orf19.11278 (Mitochondrial 54S ribosomal protein YmL11), Candida albicans

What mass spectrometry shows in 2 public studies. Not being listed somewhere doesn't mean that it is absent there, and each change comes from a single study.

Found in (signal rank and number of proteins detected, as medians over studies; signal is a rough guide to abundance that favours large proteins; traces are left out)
cultured cells: rank 1600 of 3300 (1 study)
bone marrow-derived macrophages (Mus musculus with Candida albicans): rank 3800 of 9300 (1 study)

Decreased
Lee medium vs YNB minimal medium [Candida albicans SC5314 cells]: 2.1-fold (n=4)